Coxsackievirus and adenovirus receptor homolog (Cxadr), Rattus norvegicus

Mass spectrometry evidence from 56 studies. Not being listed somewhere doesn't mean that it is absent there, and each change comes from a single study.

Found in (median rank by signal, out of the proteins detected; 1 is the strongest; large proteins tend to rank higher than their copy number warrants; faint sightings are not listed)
* cortical neurons — #52 of 3300 (2 studies, 43 to 60)
* heart primordium — #590 of 7200 (1 study)
* primitive heart tube — #770 of 7100 (1 study)
* R28 cells — #750 of 4200 (1 study)
* atrial cardiomyocytes — #930 of 4400 (1 study)
* Sertoli cells — #1100 of 4400 (1 study)
* blood — #640 of 1400 (1 study)
* glomerulus — #1500 of 6200 (1 study)
* heart — #1300 of 4400 (7 studies, 800 to 3000)
* cardiomyocytes — #1300 of 4000 (3 studies, 990 to 2100)
* submandibular gland — #1500 of 4700 (1 study)
* urine — #1000 of 1900 (1 study)
* lung — #1700 of 5100 (3 studies, 1200 to 2600)
* heart ventricle — #1100 of 2100 (1 study)
* hippocampus — #2400 of 8000 (3 studies, 2200 to 3500)
* INS-1 cells — #2000 of 5000 (1 study)
* liver — #1700 of 3500 (9 studies, middle half 1400 to 1900)
* right atrium — #2200 of 5700 (1 study)
* INS-1 832/13 cells — #1600 of 3200 (1 study)
* kidney — #2500 of 7300 (3 studies, 2000 to 3200)
* neurointermediate lobe of pituitary — #2500 of 7400 (2 studies, 2200 to 2800)
* left atrium — #2200 of 5600 (1 study)
* primary hepatocytes — #1400 of 2200 (1 study)
* spleen — #1600 of 2600 (1 study)
* brain — #1900 of 3200 (3 studies, 190 to 3500)
* left ventricle — #2500 of 5400 (1 study)
* medial prefrontal cortex — #2300 of 4500 (1 study)
* right ventricle — #2500 of 5300 (1 study)
* heart left ventricle — #2100 of 3600 (2 studies, 1600 to 2500)
* kidney tubules — #2700 of 5900 (1 study)
* trigeminal ganglion — #2500 of 4800 (1 study)
* frontal cortex — #3500 of 5800 (2 studies, 3300 to 3700)
* spinal cord — #4000 of 6600 (3 studies, 3200 to 4900)
* INS-1E cells — #5000 of 10000 (1 study)
* cultured neuronal cells — #4000 of 6300 (1 study)

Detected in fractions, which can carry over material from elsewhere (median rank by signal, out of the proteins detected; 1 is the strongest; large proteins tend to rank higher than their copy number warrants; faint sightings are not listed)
* cultured neurons, membranes — #130 of 2300 (1 study)
* cortical neurons, cell surface — #190 of 830 (1 study)
* hippocampus, synaptoneurosomes — #760 of 3800 (1 study)

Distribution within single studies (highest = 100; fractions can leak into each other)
* heart 100, liver 57, lung 44, brain 25, down to testis 13
* fractions of INS-1E cells: nucleus 100, membranes 78, whole 58, cytoplasm 13

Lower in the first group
* angiotumoroid (tumor cells plus microvascular fragments) vs microvascular fragment spheroid [angiotumoroids of primary rat breast tumor cells co-cultured with adipose-derived microvascular fragments in low-attachment culture vs spheroids of rat adipose-derived microvascular fragments grown in low-attachment culture]: quantified only in MVF spheroid (n=4)
* Rbm20 knockout vs wild type [ventricular heart tissue of 3-week-old rats]: 1.9x (n=8)
* Tbx18 transduction vs GFP transduction [neonatal rat ventricular myocytes in culture]: 1.9x (n=5)

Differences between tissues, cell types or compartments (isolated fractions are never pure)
* synaptic vesicle fraction vs synaptosome fraction [Rattus norvegicus brain]: 3.9x higher (n=3)
* cytoplasm vs total lysate [Rattus norvegicus INS-1E cells]: 6.3x lower (n=3)
* kidney vs lung [Rattus norvegicus]: 2.4x lower (n=8, technical repeats)
* tubules vs glomeruli, after ex vivo perifusion [Rattus norvegicus]: 2.9x lower (n=3)
* liver vs brain [Rattus norvegicus]: 2.1x higher (n=8, technical repeats)
* lung vs kidney [Rattus norvegicus]: 2.1x higher (n=4)
* testis vs liver, both fresh frozen [Rattus norvegicus]: 3.6x lower (n=4)